# Chlamydomonas reinhardtii Uncharacterized protein (CHLRE_11g469150v5)

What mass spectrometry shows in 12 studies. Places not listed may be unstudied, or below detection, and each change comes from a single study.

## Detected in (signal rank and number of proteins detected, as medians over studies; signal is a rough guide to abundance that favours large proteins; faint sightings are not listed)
* cultured cells; no. 1400 of 2900 (12 studies, middle half 1300 to 1600)

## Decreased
* very low CO2 (24 h) vs high CO2, in wild type [Chlamydomonas reinhardtii CC-4349 cells grown photoautotrophically]: 1.5× (n=6)

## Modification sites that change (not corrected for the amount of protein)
* S17 phosphorylation (CHLRE_11g469150v5): PetD ΔN vs wild type [Chlamydomonas reinhardtii cells]: 2.9× lower (n=4)